Title: Homo sapiens Homeodomain-interacting protein kinase 2 (HIPK2)

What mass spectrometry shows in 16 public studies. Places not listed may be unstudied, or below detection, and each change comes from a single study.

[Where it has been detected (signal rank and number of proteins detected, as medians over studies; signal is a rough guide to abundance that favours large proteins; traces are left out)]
* MD55A3 cells  no. 2800 of 7700 (1 study)
* left ventricle  no. 2700 of 6700 (2 studies, 1800 to 3600)
* LM2 cells  no. 3900 of 7400 (1 study)
* induced pluripotent stem cells  no. 5000 of 8800 (2 studies, 4000 to 5900)

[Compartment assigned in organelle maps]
* nucleus  NCI-H1975 cells, NCI-H2009 cells, NCI-H727 cells

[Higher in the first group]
* 8 uM Bortezomib (4 h) vs untreated, senescent cells [human IMR90 lung fibroblasts]: 1.9x (n=4)
* day 7 of neuronal differentiation vs undifferentiated iPSCs [human KOLF2.1J iPSCs differentiated into neurons in culture]: 22x (n=5)
* day 10 of neuronal differentiation vs undifferentiated iPSCs [human KOLF2.1J iPSCs differentiated into neurons in culture]: 3.5x (n=5)
* day 14 of neuronal differentiation vs undifferentiated iPSCs [human KOLF2.1J iPSCs differentiated into neurons in culture]: 3.7x (n=5)
* day 21 of neuronal differentiation vs undifferentiated iPSCs [human KOLF2.1J iPSCs differentiated into neurons in culture]: 2.7x (n=5)
* 3 nM carfilzomib (16 h) vs DMSO [human OPM2 multiple myeloma cells]: 1.8x (n=3)

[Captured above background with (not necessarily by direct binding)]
* ZNF746 miniTurbo pull-down (DMSO) vs NLS-miniTurbo control [streptavidin pull-downs of biotinylated proteins from human HEK293T cells expressing miniTurbo fusions]: quantified only in ZNF746 DMSO (n=3)
* PRICKLE2 miniTurboID vs miniTurboID alone [streptavidin pull-downs of biotinylated proteins from human HEK293 T-REx cells expressing miniTurboID-V5]: 5.8x (n=5)
* PRICKLE3 miniTurboID vs miniTurboID alone [streptavidin pull-downs of biotinylated proteins from human HEK293 T-REx cells expressing miniTurboID-V5]: 4.8x (n=5)
* AR pull-down vs normal rabbit serum control pull-down, both with DHT for 2 h [RIME chromatin pull-downs from human VCaP cells]: quantified only in AR DMSO DHT (n=3)

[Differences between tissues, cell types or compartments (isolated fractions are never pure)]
* density fraction 7 (mitochondria-enriched EVs) vs fraction 4 (endo-lysosomal-enriched EVs) [extracellular vesicles isolated by density gradient from postmortem brain tissue of individuals with Alzheimer's disease]: 6.6x higher (n=8)

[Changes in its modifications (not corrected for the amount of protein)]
* Y361 phosphorylation (Q9H2X6): LB-100 (4 µM, 12 h) vs untreated [human SW-480 colorectal adenocarcinoma cells]: quantified only in untreated (n=4)
* Y361 phosphotyrosine (Q9H2X6): BTK L528W vs wild-type BTK, both DMSO-treated [human TMD8 lymphoma cells expressing BTK]: 1.6x higher (n=2)
* Y361 phosphotyrosine (Q9H2X6): pirtobrutinib vs DMSO in wild-type BTK cells [human TMD8 lymphoma cells expressing BTK]: 1.9x higher (n=2)
* Y361 phosphotyrosine (Q9H2X6): pirtobrutinib vs DMSO in BTK L528W cells [human TMD8 lymphoma cells expressing BTK]: 1.9x higher (n=3)
* Y361 phosphotyrosine (Q9H2X6): ETC-159 (56 h) vs vehicle [orthotopic xenograft tumours of human HPAF-II pancreatic cancer cells in NSG mice]: 1.8x lower (n=5)